== Tebufenpyrad versus solvent control in the culture medium of human HepaRG cells after 24 hours ==

Differentiated HepaRG cells are a human liver cell line with many hepatocyte functions, including the secretion of plasma proteins. Tebufenpyrad, a pesticide, inhibits mitochondrial complex I and so limits ATP production by respiration. The medium of cells exposed to 10 µM tebufenpyrad in 1% DMSO for 24 hours was compared with medium from cells given 1% DMSO alone.

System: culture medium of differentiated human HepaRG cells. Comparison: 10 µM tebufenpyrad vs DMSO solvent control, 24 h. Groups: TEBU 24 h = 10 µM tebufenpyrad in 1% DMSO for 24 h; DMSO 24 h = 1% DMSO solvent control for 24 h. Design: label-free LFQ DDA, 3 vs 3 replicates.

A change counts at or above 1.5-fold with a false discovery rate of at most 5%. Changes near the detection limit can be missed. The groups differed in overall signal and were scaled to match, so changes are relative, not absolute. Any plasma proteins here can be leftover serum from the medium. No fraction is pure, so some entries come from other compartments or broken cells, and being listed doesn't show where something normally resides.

Of 644 proteins compared, 29 were higher and 92 lower in “TEBU 24 h” than in “DMSO 24 h”.

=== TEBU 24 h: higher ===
• GDF15 [Q99988]  16-fold, 3/3 agree
• IGFBP1 [P08833]  6.5-fold, 3/3 agree
• RPLP1 [P05386]  6.2-fold, 3/3 agree
• RPS28 [P62857]  5.1-fold, 3/3 agree
• IL1RL1 [Q01638]  4.8-fold, 3/3 agree
• RPL34 [P49207]  4.4-fold, 3/3 agree
• FUS/TAF15 [P35637]  4.3-fold, 3/3 agree
• CNN3 [Q15417]  4.1-fold, 3/3 agree
• SARS1 [P49591]  3.8-fold, 3/3 agree
• PSAT1 [Q9Y617]  3.8-fold, 3/3 agree
• IL18 [Q14116]  3.4-fold, 3/3 agree
• DDAH1 [O94760]  3.3-fold, 3/3 agree
• STC2 [O76061]  3.3-fold, 3/3 agree
• CYCS [P99999]  3.3-fold, 3/3 agree
• AKR7A2 [O43488]  2.9-fold, 3/3 agree
• BAG3 [O95817]  2.6-fold, 3/3 agree
• IARS1 [P41252]  2.4-fold, 3/3 agree
• IMPA1 [P29218]  2.3-fold, 3/3 agree
• ALCAM [Q13740]  2.1-fold, 3/3 agree
• GSR [P00390]  2-fold, 3/3 agree
• RNH1 [P13489]  2-fold, 3/3 agree
• AK2 [P54819]  1.9-fold, 3/3 agree
• AIFM1 [O95831]  1.7-fold, 3/3 agree
• RAC1/RAC2/RAC3 [P63000]  1.7-fold, 3/3 agree
• PA2G4 [Q9UQ80]  1.6-fold, 3/3 agree
• TIMM13 [Q9Y5L4]  1.6-fold, 3/3 agree
• HNRNPD [Q14103]  1.6-fold, 3/3 agree
• CFL1 [P23528]  1.5-fold, 3/3 agree
• CSRP1 [P21291]  1.5-fold, 3/3 agree

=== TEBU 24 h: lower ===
• SPINK1 [P00995]  28-fold, 3/3 agree
• LRG1 [P02750]  22-fold, 3/3 agree
• PROS1 [P07225]  21-fold, 3/3 agree
• LBP [P18428]  14-fold, 3/3 agree
• EFEMP1 [Q12805]  12-fold, 3/3 agree
• CHI3L1 [P36222]  10-fold, 3/3 agree
• CP [P00450]  10-fold, 3/3 agree
• DAG1 [Q14118]  9.4-fold, 3/3 agree
• FGL1 [Q08830]  8.9-fold, 3/3 agree
• FSTL1 [Q12841]  8.7-fold, 3/3 agree
• ANGPTL3 [Q9Y5C1]  8.2-fold, 3/3 agree
• IGFBP2 [P18065]  8-fold, 3/3 agree
• SERPINA4 [P29622]  8-fold, 3/3 agree
• SAA1 [P0DJI8]  7.5-fold, 3/3 agree
• APOE [P02649]  7.5-fold, 3/3 agree
• RNASE4 [P34096]  7.3-fold, 3/3 agree
• MFGE8 [Q08431]  7.2-fold, 3/3 agree
• SERPINA3 [P01011]  7.2-fold, 3/3 agree
• FN1 [P02751]  6.7-fold, 3/3 agree
• SAA4 [P35542]  6.4-fold, 3/3 agree
• TGFBI [Q15582]  6.3-fold, 3/3 agree
• AGRN [O00468]  6.3-fold, 3/3 agree
• KLKB1 [P03952]  6.1-fold, 3/3 agree
• SAA2 [P0DJI9]  6.1-fold, 3/3 agree
• AFM [P43652]  6-fold, 3/3 agree
• TIMP1 [P01033]  5.9-fold, 3/3 agree
• BTD [P43251]  5.8-fold, 3/3 agree
• C3 [P01024]  5.8-fold, 3/3 agree
• CFH [P08603]  5.7-fold, 3/3 agree
• SERPINA5 [P05154]  5.6-fold, 3/3 agree
• MAN1A1 [P33908]  5.5-fold, 3/3 agree
• F13B [P05160]  5.5-fold, 3/3 agree
• C1R [P00736]  5.4-fold, 3/3 agree
• SPP1 [P10451]  5.1-fold, 3/3 agree
• CPB2 [Q96IY4]  5.1-fold, 3/3 agree
• C4BPA [P04003]  4.9-fold, 3/3 agree
• RARRES2 [Q99969]  4.9-fold, 3/3 agree
• ANG [P03950]  4.8-fold, 3/3 agree
• PRSS23 [O95084]  4.8-fold, 3/3 agree
• CFI [P05156]  4.7-fold, 3/3 agree
• B4GALT1 [P15291]  4.6-fold, 3/3 agree
• CFHR1 [Q03591]  4.5-fold, 3/3 agree
• ORM2 [P19652]  4.4-fold, 3/3 agree
• IGFBP4 [P22692]  4.4-fold, 3/3 agree
• SLPI [P03973]  4.3-fold, 3/3 agree
• HTRA1 [Q92743]  4.3-fold, 3/3 agree
• HPR [P00739]  4.1-fold, 3/3 agree
• LGALS3BP [Q08380]  4-fold, 3/3 agree
• C1S [P09871]  3.9-fold, 3/3 agree
• ORM1 [P02763]  3.9-fold, 3/3 agree
• C2 [P06681]  3.9-fold, 3/3 agree
• SERPING1 [P05155]  3.9-fold, 3/3 agree
• TIMP2 [P16035]  3.9-fold, 3/3 agree
• CLSTN1 [O94985]  3.8-fold, 3/3 agree
• C4A [P0C0L4]  3.8-fold, 3/3 agree
• CLU [P10909]  3.8-fold, 3/3 agree
• LUM [P51884]  3.8-fold, 3/3 agree
• CFB [P00751]  3.8-fold, 3/3 agree
• SIL1 [Q9H173]  3.7-fold, 3/3 agree
• DNAJC3 [Q13217]  3.7-fold, 3/3 agree
• C4B [P0C0L5]  3.7-fold, 3/3 agree
• TFPI [P10646]  3.6-fold, 3/3 agree
• NRP1 [O14786]  3.6-fold, 3/3 agree
• HABP2 [Q14520]  3.6-fold, 3/3 agree
• H6PD [O95479]  3.6-fold, 3/3 agree
• CST3 [P01034]  3.5-fold, 3/3 agree
• CSF1 [P09603]  3.5-fold, 3/3 agree
• CXCL13 [O43927]  3.4-fold, 3/3 agree
• CPE [P16870]  3.4-fold, 3/3 agree
• AZGP1 [P25311]  3.3-fold, 3/3 agree
• AGT [P01019]  3.3-fold, 3/3 agree
• CPN2 [P22792]  3.2-fold, 3/3 agree
• TSKU [Q8WUA8]  3.1-fold, 3/3 agree
• SERPINA10 [Q9UK55]  2.9-fold, 3/3 agree
• F12 [P00748]  2.9-fold, 3/3 agree
• APP [P05067]  2.8-fold, 3/3 agree
• B2M [P61769]  2.8-fold, 3/3 agree
• CTSD [P07339]  2.8-fold, 3/3 agree
• NUCB1 [Q02818]  2.8-fold, 3/3 agree
• CTSZ [Q9UBR2]  2.8-fold, 3/3 agree
• SMOC1 [Q9H4F8]  2.8-fold, 3/3 agree
• GGH [Q92820]  2.8-fold, 3/3 agree
• NPC2 [P61916]  2.4-fold, 3/3 agree
• BMP1 [P13497]  2.3-fold, 3/3 agree
• COL18A1 [P39060]  2.2-fold, 3/3 agree
• FSTL3 [O95633]  2-fold, 3/3 agree
• HEXB [P07686]  2-fold, 3/3 agree
• TPP1 [O14773]  1.8-fold, 3/3 agree
• CAVIN1 [Q6NZI2]  1.8-fold, 3/3 agree
• GPC1 [P35052]  1.7-fold, 3/3 agree
• RPS7 [P62081]  1.7-fold, 3/3 agree
• LEAP2 [Q969E1]  1.6-fold, 3/3 agree

GDF15, a mitochondrial stress hormone, rises most strongly. It is joined by IGFBP1, PSAT1, STC2 and the tRNA ligases SARS1 and IARS1, which are known targets of the ATF4-driven integrated stress response. Several intracellular proteins are also higher in the medium, such as ribosomal proteins, cytochrome c and cofilin, which probably reflects release from damaged cells. Many secreted liver proteins are strongly lower, including SPINK1, LRG1, protein S, LBP, ceruloplasmin, serum amyloids and complement factors. Because values are relative to total protein in the medium, less secretion together with more leakage exaggerates both directions.